Title: Epimerase family protein SAOUHSC_00792 (SAOUHSC_00792) in Staphylococcus aureus [Q2G035]

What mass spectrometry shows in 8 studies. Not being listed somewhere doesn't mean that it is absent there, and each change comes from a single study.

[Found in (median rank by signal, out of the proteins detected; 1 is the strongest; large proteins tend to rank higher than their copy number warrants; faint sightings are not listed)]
cultured cells  rank 670 of 1500 (7 studies, 310 to 950)

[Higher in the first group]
ciprofloxacin-resistant Staphylococcus aureus (strain NCTC 8325 background) | A549 cell infection environment vs TSB medium | 1.8x (n=3)

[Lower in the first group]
Staphylococcus aureus USA300 JE2 strains grown in Mueller-Hinton broth | monensin-resistant mutant 1 vs susceptible parent strain | 1.4x (n=2)
Staphylococcus aureus USA300 JE2 strains grown in Mueller-Hinton broth | monensin-resistant mutant 2 vs susceptible parent strain | 2.7x (n=2)
Staphylococcus aureus USA300 JE2 strains grown in Mueller-Hinton broth | monensin-resistant mutant 4 vs susceptible parent strain | 3x (n=2)